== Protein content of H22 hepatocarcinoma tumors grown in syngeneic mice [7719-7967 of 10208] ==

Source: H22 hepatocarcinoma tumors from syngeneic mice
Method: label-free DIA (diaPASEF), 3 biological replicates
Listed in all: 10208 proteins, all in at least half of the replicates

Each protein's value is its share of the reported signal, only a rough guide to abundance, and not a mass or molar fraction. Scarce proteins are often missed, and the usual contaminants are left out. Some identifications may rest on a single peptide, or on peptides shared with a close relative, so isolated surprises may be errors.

7719. F7 (Coagulation factor VII) [P70375] | 3.4 ppm
7720. Abhd17a (Alpha/beta hydrolase domain-containing protein 17A) [Q99JW1] | 3.4 ppm
7721. Pctp (Phosphatidylcholine transfer protein) [P53808] | 3.4 ppm
7722. Stk39 (STE20/SPS1-related proline-alanine-rich protein kinase) [Q9Z1W9] | 3.4 ppm
7723. Ccne1 (G1/S-specific cyclin-E1) [Q61457] | 3.4 ppm
7724. R3hcc1l (Coiled-coil domain-containing protein R3HCC1L) [Q8BJM3] | 3.4 ppm
7725. Mis18a (Protein Mis18-alpha) [Q9CZJ6] | 3.4 ppm
7726. Lin52 (Protein lin-52 homolog) [Q8CD94] | 3.4 ppm
7727. Wwtr1 (WW domain-containing transcription regulator protein 1) [Q9EPK5] | 3.4 ppm
7728. Cenpn (Centromere protein N) [Q9CZW2] | 3.4 ppm
7729. Casc3 (Protein CASC3) [Q8K3W3] | 3.4 ppm
7730. Topors (E3 ubiquitin-protein ligase Topors) [Q80Z37] | 3.4 ppm
7731. Ss18 (Protein SSXT) [Q62280] | 3.4 ppm
7732. Ext1 (Exostosin-1) [P97464] | 3.4 ppm
7733. Hacl1 (2-hydroxyacyl-CoA lyase 1) [Q9QXE0] | 3.4 ppm
7734. Tm6sf1 (Transmembrane 6 superfamily member 1) [P58749] | 3.4 ppm
7735. Chac2 (Putative glutathione-specific gamma-glutamylcyclotransferase 2) [Q9CQG1] | 3.4 ppm
7736. Foxj2 (Forkhead box protein J2) [Q9ES18] | 3.4 ppm
7737. Shb (SH2 domain-containing adapter protein B) [Q6PD21] | 3.3 ppm
7738. Mtmr10 (Myotubularin-related protein 10) [Q7TPM9] | 3.3 ppm
7739. Ankrd2 (Ankyrin repeat domain-containing protein 2) [Q9WV06] | 3.3 ppm
7740. Fkrp (Ribitol 5-phosphate transferase FKRP) [Q8CG64] | 3.3 ppm
7741. Reep1 (Receptor expression-enhancing protein 1) [Q8BGH4] | 3.3 ppm
7742. Hjurp (Holliday junction recognition protein) [Q6PG16] | 3.3 ppm
7743. Slc25a35 (Solute carrier family 25 member 35) [Q5SWT3] | 3.3 ppm
7744. Wipf2 (WAS/WASL-interacting protein family member 2) [Q6PEV3] | 3.3 ppm
7745. Evi2a (Protein EVI2A) [P20934] | 3.3 ppm
7746. Itgb3bp (Centromere protein R) [Q9CQ82] | 3.3 ppm
7747. Trim41 (E3 ubiquitin-protein ligase TRIM41) [Q5NCC3] | 3.3 ppm
7748. Cxcr2 (C-X-C chemokine receptor type 2) [P35343] | 3.3 ppm
7749. Tfpt (TCF3 fusion partner homolog) [Q3U1J1] | 3.3 ppm
7750. Znf516 (Zinc finger protein 516) [Q7TSH3] | 3.3 ppm
7751. Crtc3 (CREB-regulated transcription coactivator 3) [Q91X84] | 3.3 ppm
7752. Fblim1 (Filamin-binding LIM protein 1) [Q71FD7] | 3.3 ppm
7753. Rab11a (Ras-related protein Rab-11A) [P62492] | 3.3 ppm
7754. Secisbp2l (Selenocysteine insertion sequence-binding protein 2-like) [Q6A098] | 3.3 ppm
7755. Hdhd5 (Haloacid dehalogenase-like hydrolase domain-containing 5) [Q91WM2] | 3.3 ppm
7756. Synj2 (Synaptojanin-2) [Q9D2G5] | 3.3 ppm
7757. Yipf2 (Protein YIPF2) [Q99LP8] | 3.3 ppm
7758. Gpn2 (GPN-loop GTPase 2) [Q8VEJ1] | 3.3 ppm
7759. Tmem223 (Transmembrane protein 223) [Q9CQE2] | 3.3 ppm
7760. Manea (Glycoprotein endo-alpha-1,2-mannosidase) [Q6NXH2] | 3.3 ppm
7761. Mthfsd (Methenyltetrahydrofolate synthase domain-containing protein) [Q3URQ7] | 3.3 ppm
7762. rp9 (Retinitis pigmentosa 9 protein homolog) [P97762] | 3.3 ppm
7763. Xpr1 (Solute carrier family 53 member 1) [Q9Z0U0] | 3.3 ppm
7764. Rnf139 (E3 ubiquitin-protein ligase RNF139) [Q7TMV1] | 3.3 ppm
7765. Dynlt1 (Dynein light chain Tctex-type 1) [P51807] | 3.3 ppm
7766. F3 (Tissue factor) [P20352] | 3.3 ppm
7767. Acss3 (Acyl-CoA synthetase short-chain family member 3, mitochondrial) [Q14DH7] | 3.3 ppm
7768. Clmn (Calmin) [Q8C5W0] | 3.3 ppm
7769. Tfdp1 (Transcription factor Dp-1) [Q08639] | 3.3 ppm
7770. Atad5 (ATPase family AAA domain-containing protein 5) [Q4QY64] | 3.3 ppm
7771. Atf6b (Cyclic AMP-dependent transcription factor ATF-6 beta) [O35451] | 3.3 ppm
7772. Firrm (FIGNL1-interacting regulator of recombination and mitosis) [Q3TQQ9] | 3.3 ppm
7773. Ramac (RNA guanine-N7 methyltransferase activating subunit) [Q9CQY2] | 3.3 ppm
7774. Tirap (Toll/interleukin-1 receptor domain-containing adapter protein) [Q99JY1] | 3.3 ppm
7775. Wdr24 (GATOR2 complex protein WDR24) [Q8CFJ9] | 3.3 ppm
7776. Kdm4b (Lysine-specific demethylase 4B) [Q91VY5] | 3.3 ppm
7777. Mtfr2 (Mitochondrial fission regulator 2) [Q8VED8] | 3.3 ppm
7778. Rbm18 (Probable RNA-binding protein 18) [Q9CR83] | 3.3 ppm
7779. Coprs (Coordinator of PRMT5 and differentiation stimulator) [Q9CQ13] | 3.3 ppm
7780. Dctd (Deoxycytidylate deaminase) [Q8K2D6] | 3.3 ppm
7781. Ctnnbip1 (Beta-catenin-interacting protein 1) [Q9JJN6] | 3.3 ppm
7782. Rnf216 (E3 ubiquitin-protein ligase RNF216) [P58283] | 3.3 ppm
7783. Gata3 (Trans-acting T-cell-specific transcription factor GATA-3) [P23772] | 3.3 ppm
7784. Pcmtd1 (Protein-L-isoaspartate O-methyltransferase domain-containing protein 1) [P59913] | 3.3 ppm
7785. Efnb1 (Ephrin-B1) [P52795] | 3.3 ppm
7786. Bub1 (Mitotic checkpoint serine/threonine-protein kinase BUB1) [O08901] | 3.3 ppm
7787. Adarb1 (Double-stranded RNA-specific editase 1) [Q91ZS8] | 3.3 ppm
7788. Akap9 (A-kinase anchor protein 9) [Q70FJ1] | 3.3 ppm
7789. Znf143 (Zinc finger protein 143) [O70230] | 3.3 ppm
7790. Znf106 (Zinc finger protein 106) [O88466] | 3.2 ppm
7791. Slc7a7 (Y+L amino acid transporter 1) [Q9Z1K8] | 3.2 ppm
7792. Tspan4 (Tetraspanin-4) [Q9DCK3] | 3.2 ppm
7793. Rgs14 (Regulator of G-protein signaling 14) [P97492] | 3.2 ppm
7794. Trpm4 (Transient receptor potential cation channel subfamily M member 4) [Q7TN37] | 3.2 ppm
7795. Slc26a2 (Sulfate transporter) [Q62273] | 3.2 ppm
7796. Zcchc17 (Zinc finger CCHC domain-containing protein 17) [Q9ESX4] | 3.2 ppm
7797. Nfatc4 (Nuclear factor of activated T-cells, cytoplasmic 4) [Q8K120] | 3.2 ppm
7798. Stk17b (Serine/threonine-protein kinase 17B) [Q8BG48] | 3.2 ppm
7799. Cd248 (Endosialin) [Q91V98] | 3.2 ppm
7800. Pkp4 (Plakophilin-4) [Q68FH0] | 3.2 ppm
7801. Sdhaf1 (Succinate dehydrogenase assembly factor 1, mitochondrial) [Q3U276] | 3.2 ppm
7802. Tnfrsf12a (Tumor necrosis factor receptor superfamily member 12A) [Q9CR75] | 3.2 ppm
7803. Mttp (Microsomal triglyceride transfer protein large subunit) [O08601] | 3.2 ppm
7804. Ibtk (Inhibitor of Bruton tyrosine kinase) [Q6ZPR6] | 3.2 ppm
7805. Twsg1 (Twisted gastrulation protein homolog 1) [Q9EP52] | 3.2 ppm
7806. Rufy4 (RUN and FYVE domain-containing protein 4) [Q3TYX8] | 3.2 ppm
7807. Tmem144 (Transmembrane protein 144) [Q8VEH0] | 3.2 ppm
7808. Arl15 (ADP-ribosylation factor-like protein 15) [Q8BGR6] | 3.2 ppm
7809. Ptpn14 (Tyrosine-protein phosphatase non-receptor type 14) [Q62130] | 3.2 ppm
7810. Cebpg (CCAAT/enhancer-binding protein gamma) [P53568] | 3.2 ppm
7811. Rnf157 (E3 ubiquitin ligase Rnf157) [Q3TEL6] | 3.2 ppm
7812. Furin (Furin) [P23188] | 3.2 ppm
7813. Usp43 (Ubiquitin carboxyl-terminal hydrolase 43) [Q8BUM9] | 3.2 ppm
7814. Dusp22 (Dual specificity protein phosphatase 22) [Q99N11] | 3.2 ppm
7815. Ccl6 (C-C motif chemokine 6) [P27784] | 3.2 ppm
7816. Retreg1 (Reticulophagy regulator 1) [Q8VE91] | 3.2 ppm
7817. Sgk3 (Serine/threonine-protein kinase Sgk3) [Q9ERE3] | 3.2 ppm
7818. Nlrp3 (NACHT, LRR and PYD domains-containing protein 3) [Q8R4B8] | 3.2 ppm
7819. Gch1 (GTP cyclohydrolase 1) [Q05915] | 3.2 ppm
7820. Itga9 (Integrin alpha-9) [B8JK39] | 3.2 ppm
7821. Adh7 (All-trans-retinol dehydrogenase [NAD(+)] ADH7) [Q64437] | 3.2 ppm
7822. Clk2 (Dual specificity protein kinase CLK2) [O35491] | 3.2 ppm
7823. TMEM229B (Transmembrane protein 229B) [Q8BFQ2] | 3.2 ppm
7824. Rhod (Rho-related GTP-binding protein RhoD) [P97348] | 3.2 ppm
7825. C2cd2 (C2 domain-containing protein 2) [E9Q3C1] | 3.2 ppm
7826. Edil3 (EGF-like repeat and discoidin I-like domain-containing protein 3) [O35474] | 3.2 ppm
7827. Khnyn (Protein KHNYN) [Q80U38] | 3.2 ppm
7828. Edrf1 (Erythroid differentiation-related factor 1) [Q6GQV7] | 3.2 ppm
7829. Dcbld2 (Discoidin, CUB and LCCL domain-containing protein 2) [Q91ZV3] | 3.2 ppm
7830. Jpt1 (Jupiter microtubule associated homolog 1) [P97825] | 3.2 ppm
7831. Q3TEI4 (Uncharacterized protein C15orf39 homolog) | 3.2 ppm
7832. Borcs7 (BLOC-1-related complex subunit 7) [Q9CRC6] | 3.2 ppm
7833. Tmem128 (Transmembrane protein 128) [Q9CZB9] | 3.2 ppm
7834. Snx10 (Sorting nexin-10) [Q9CWT3] | 3.2 ppm
7835. Fmo1 (Flavin-containing monooxygenase 1) [P50285] | 3.2 ppm
7836. Mamdc2 (MAM domain-containing protein 2) [Q8CG85] | 3.2 ppm
7837. Mtnd4l (NADH-ubiquinone oxidoreductase chain 4L) [P03903] | 3.2 ppm
7838. Gtsf1 (Gametocyte-specific factor 1) [Q9DAN6] | 3.2 ppm
7839. Aldh3b2 (Aldehyde dehydrogenase family 3 member B2) [E9Q3E1] | 3.2 ppm
7840. Arap3 (Arf-GAP with Rho-GAP domain, ANK repeat and PH domain-containing protein 3) [Q8R5G7] | 3.1 ppm
7841. Mettl21A (Protein N-lysine methyltransferase METTL21A) [Q9CQL0] | 3.1 ppm
7842. Chdh (Choline dehydrogenase, mitochondrial) [Q8BJ64] | 3.1 ppm
7843. Iqce (IQ domain-containing protein E) [Q6PCQ0] | 3.1 ppm
7844. Nr4a3 (Nuclear receptor subfamily 4 group A member 3) [Q9QZB6] | 3.1 ppm
7845. Mindy2 (Ubiquitin carboxyl-terminal hydrolase MINDY-2) [Q6PDI6] | 3.1 ppm
7846. Sema7a (Semaphorin-7A) [Q9QUR8] | 3.1 ppm
7847. Klf6 (Krueppel-like factor 6) [O08584] | 3.1 ppm
7848. Tab3 (TGF-beta-activated kinase 1 and MAP3K7-binding protein 3) [Q571K4] | 3.1 ppm
7849. Pkn3 (Serine/threonine-protein kinase N3) [Q8K045] | 3.1 ppm
7850. Josd2 (Josephin-2) [Q9CR30] | 3.1 ppm
7851. Sh3bp4 (SH3 domain-binding protein 4) [Q921I6] | 3.1 ppm
7852. Rusc1 (AP-4 complex accessory subunit RUSC1) [Q8BG26] | 3.1 ppm
7853. Zcchc7 (Zinc finger CCHC domain-containing protein 7) [B1AX39] | 3.1 ppm
7854. Cript (Cysteine-rich PDZ-binding protein) [O70333] | 3.1 ppm
7855. Gdpd3 (Lysophospholipase D GDPD3) [Q99LY2] | 3.1 ppm
7856. Nudt1 (Oxidized purine nucleoside triphosphate hydrolase) [P53368] | 3.1 ppm
7857. Pals1 (Protein PALS1) [Q9JLB2] | 3.1 ppm
7858. Tsr3 (18S rRNA aminocarboxypropyltransferase) [Q5HZH2] | 3.1 ppm
7859. Fam185a (Protein FAM185A) [Q7TPD2] | 3.1 ppm
7860. Cenpu (Centromere protein U) [Q8C4M7] | 3.1 ppm
7861. Hcar2 (Hydroxycarboxylic acid receptor 2) [Q9EP66] | 3.1 ppm
7862. Ddr2 (Discoidin domain-containing receptor 2) [Q62371] | 3.1 ppm
7863. Pde7a (High affinity 3',5'-cyclic-AMP phosphodiesterase 7A) [P70453] | 3.1 ppm
7864. Abhd6 (Monoacylglycerol lipase ABHD6) [Q8R2Y0] | 3.1 ppm
7865. Kalrn (Kalirin) [A2CG49] | 3.1 ppm
7866. Thnsl1 (Threonine synthase-like 1) [Q8BH55] | 3.1 ppm
7867. Scamp5 (Secretory carrier-associated membrane protein 5) [Q9JKD3] | 3.1 ppm
7868. Glb1l (Beta-galactosidase-1-like protein) [Q8VC60] | 3.1 ppm
7869. Osbpl6 (Oxysterol-binding protein-related protein 6) [Q8BXR9] | 3.1 ppm
7870. Abca2 (ATP-binding cassette sub-family A member 2) [P41234] | 3.1 ppm
7871. Tmem62 (Transmembrane protein 62) [Q8BXJ9] | 3.1 ppm
7872. Pja2 (E3 ubiquitin-protein ligase Praja-2) [Q80U04] | 3.1 ppm
7873. Rnf5 (E3 ubiquitin-protein ligase RNF5) [O35445] | 3.1 ppm
7874. Snapc4 (snRNA-activating protein complex subunit 4) [Q8BP86] | 3.1 ppm
7875. Xrcc3 (DNA repair protein XRCC3) [Q9CXE6] | 3.1 ppm
7876. Tceanc2 (Transcription elongation factor A N-terminal and central domain-containing protein 2) [Q8R2M0] | 3.1 ppm
7877. Gtf2h1 (General transcription factor IIH subunit 1) [Q9DBA9] | 3.1 ppm
7878. Elapor2 (Endosome/lysosome-associated apoptosis and autophagy regulator family member 2) [Q3UZV7] | 3.1 ppm
7879. Trdmt1 (tRNA (cytosine(38)-C(5))-methyltransferase) [O55055] | 3.1 ppm
7880. Bach1 (Transcription regulator protein BACH1) [P97302] | 3.1 ppm
7881. Klf5 (Krueppel-like factor 5) [Q9Z0Z7] | 3.1 ppm
7882. Prl7d1 (Prolactin-7D1) [P04769] | 3.1 ppm
7883. Cdh4 (Cadherin-4) [P39038] | 3.1 ppm
7884. Kdm2b (Lysine-specific demethylase 2B) [Q6P1G2] | 3.1 ppm
7885. Mast4 (Microtubule-associated serine/threonine-protein kinase 4) [Q811L6] | 3.1 ppm
7886. St7 (Suppressor of tumorigenicity 7 protein) [Q99M96] | 3.1 ppm
7887. Galnt10 (Polypeptide N-acetylgalactosaminyltransferase 10) [Q6P9S7] | 3.1 ppm
7888. Cenpi (Centromere protein I) [Q8K1K4] | 3.1 ppm
7889. Rffl (E3 ubiquitin-protein ligase rififylin) [Q6ZQM0] | 3.1 ppm
7890. Fastkd1 (FAST kinase domain-containing protein 1, mitochondrial) [Q6DI86] | 3.1 ppm
7891. Sema4d (Semaphorin-4D) [O09126] | 3.1 ppm
7892. Nacad (NAC-alpha domain-containing protein 1) [Q5SWP3] | 3.1 ppm
7893. Gna15 (Guanine nucleotide-binding protein subunit alpha-15) [P30678] | 3.1 ppm
7894. Mink1 (Misshapen-like kinase 1) [Q9JM52] | 3.1 ppm
7895. Chn2 (Beta-chimaerin) [Q80XD1] | 3.1 ppm
7896. Bicra (BRD4-interacting chromatin-remodeling complex-associated protein) [F8VPZ9] | 3.1 ppm
7897. Jph2 (Junctophilin-2) [Q9ET78] | 3 ppm
7898. Slc37a1 (Glucose-6-phosphate exchanger SLC37A1) [Q8R070] | 3 ppm
7899. Cenpv (Centromere protein V) [Q9CXS4] | 3 ppm
7900. Zfand2b (AN1-type zinc finger protein 2B) [Q91X58] | 3 ppm
7901. Btbd1 (BTB/POZ domain-containing protein 1) [P58544] | 3 ppm
7902. Rad51b (DNA repair protein RAD51 homolog 2) [O35719] | 3 ppm
7903. Snapc1 (snRNA-activating protein complex subunit 1) [Q8K0S9] | 3 ppm
7904. Mbtps1 (Membrane-bound transcription factor site-1 protease) [Q9WTZ2] | 3 ppm
7905. Psd4 (PH and SEC7 domain-containing protein 4) [Q8BLR5] | 3 ppm
7906. Rassf7 (Ras association domain-containing protein 7) [Q9DD19] | 3 ppm
7907. Pan3 (PAN2-PAN3 deadenylation complex subunit Pan3) [Q640Q5] | 3 ppm
7908. Ang (Angiogenin) [P21570] | 3 ppm
7909. Ift56 (Intraflagellar transport protein 56) [Q8BS45] | 3 ppm
7910. Sufu (Suppressor of fused homolog) [Q9Z0P7] | 3 ppm
7911. Dnmt3c (DNA (cytosine-5)-methyltransferase 3C) [P0DOY1] | 3 ppm
7912. Fsip2 (Fibrous sheath-interacting protein 2) [A2ARZ3] | 3 ppm
7913. Cdip1 (Cell death-inducing p53-target protein 1) [Q9DB75] | 3 ppm
7914. Map3k3 (Mitogen-activated protein kinase kinase kinase 3) [Q61084] | 3 ppm
7915. N4bp3 (NEDD4-binding protein 3) [Q8C7U1] | 3 ppm
7916. Nufip1 (FMR1-interacting protein NUFIP1) [Q9QXX8] | 3 ppm
7917. Arid5b (AT-rich interactive domain-containing protein 5B) [Q8BM75] | 3 ppm
7918. Fancg (Fanconi anemia group G protein homolog) [Q9EQR6] | 3 ppm
7919. Sh2b1 (SH2B adapter protein 1) [Q91ZM2] | 3 ppm
7920. Med13 (Mediator of RNA polymerase II transcription subunit 13) [Q5SWW4] | 3 ppm
7921. Cdca7 (Cell division cycle-associated protein 7) [Q9D0M2] | 3 ppm
7922. Lyplal1 (Lysophospholipase-like protein 1) [Q3UFF7] | 3 ppm
7923. Faah (Fatty-acid amide hydrolase 1) [O08914] | 3 ppm
7924. Prickle2 (Prickle-like protein 2) [Q80Y24] | 3 ppm
7925. Eomes (Eomesodermin homolog) [O54839] | 3 ppm
7926. Tysnd1 (Peroxisomal leader peptide-processing protease) [Q9DBA6] | 3 ppm
7927. Tmem186 (Transmembrane protein 186) [Q9CR76] | 3 ppm
7928. Gdpgp1 (GDP-D-glucose phosphorylase 1) [Q3TLS3] | 3 ppm
7929. Mtfr1 (Mitochondrial fission regulator 1) [Q99MB2] | 3 ppm
7930. Uqcr11 (Cytochrome b-c1 complex subunit 10) [Q9CPX8] | 3 ppm
7931. Fam76a (Protein FAM76A) [Q922G2] | 3 ppm
7932. Trim72 (Tripartite motif-containing protein 72) [Q1XH17] | 3 ppm
7933. Hilpda (Hypoxia-inducible lipid droplet-associated protein) [Q9JLS0] | 3 ppm
7934. Evi5 (Ecotropic viral integration site 5 protein) [P97366] | 3 ppm
7935. Ttc19 (Tetratricopeptide repeat protein 19, mitochondrial) [Q8CC21] | 3 ppm
7936. Sh3bp2 (SH3 domain-binding protein 2) [Q06649] | 3 ppm
7937. Cercam (Inactive glycosyltransferase 25 family member 3) [A3KGW5] | 3 ppm
7938. Rhag (Ammonium transporter Rh type A) [Q9QUT0] | 3 ppm
7939. Zfhx3 (Zinc finger homeobox protein 3) [Q61329] | 3 ppm
7940. Znf740 (Zinc finger protein 740) [Q6NZQ6] | 3 ppm
7941. Asah2 (Neutral ceramidase) [Q9JHE3] | 3 ppm
7942. Snx24 (Sorting nexin-24) [Q9CRB0] | 3 ppm
7943. Bltp1 (Bridge-like lipid transfer protein family member 1) [A2AAE1] | 3 ppm
7944. Brwd3 (Bromodomain and WD repeat-containing protein 3) [A2AHJ4] | 3 ppm
7945. Pacsin1 (Protein kinase C and casein kinase substrate in neurons protein 1) [Q61644] | 3 ppm
7946. Dvl1 (Segment polarity protein dishevelled homolog DVL-1) [P51141] | 3 ppm
7947. Hps1 (BLOC-3 complex member HPS1) [O08983] | 3 ppm
7948. Gtpbp10 (GTP-binding protein 10) [Q8K013] | 3 ppm
7949. Rnf149 (E3 ubiquitin-protein ligase RNF149) [Q3U2C5] | 3 ppm
7950. Brms1 (Breast cancer metastasis-suppressor 1 homolog) [Q99N20] | 3 ppm
7951. Hpgds (Hematopoietic prostaglandin D synthase) [Q9JHF7] | 3 ppm
7952. Msrb2 (Methionine-R-sulfoxide reductase B2, mitochondrial) [Q78J03] | 3 ppm
7953. Mtbp (Mdm2-binding protein) [Q8BJS8] | 3 ppm
7954. Borcs8 (BLOC-1-related complex subunit 8) [Q9D6Y4] | 3 ppm
7955. Cep128 (Centrosomal protein of 128 kDa) [Q8BI22] | 3 ppm
7956. Phf20l1 (PHD finger protein 20-like protein 1) [Q8CCJ9] | 3 ppm
7957. Mpzl1 (Myelin protein zero-like protein 1) [Q3TEW6] | 3 ppm
7958. Saysd1 (SAYSvFN domain-containing protein 1) [Q8K190] | 3 ppm
7959. Loxl2 (Lysyl oxidase homolog 2) [P58022] | 3 ppm
7960. Psd3 (PH and SEC7 domain-containing protein 3) [Q2PFD7] | 3 ppm
7961. Jarid2 (Protein Jumonji) [Q62315] | 3 ppm
7962. Homer2 (Homer protein homolog 2) [Q9QWW1] | 3 ppm
7963. Birc2 (Baculoviral IAP repeat-containing protein 2) [Q62210] | 3 ppm
7964. Anxa9 (Annexin A9) [Q9JHQ0] | 3 ppm
7965. Rbmx (RNA-binding motif protein, X chromosome) [Q9WV02] | 2.9 ppm
7966. Ctif (CBP80/20-dependent translation initiation factor) [Q6PEE2] | 2.9 ppm
7967. Znf428 (Zinc finger protein 428) [Q8C1M2] | 2.9 ppm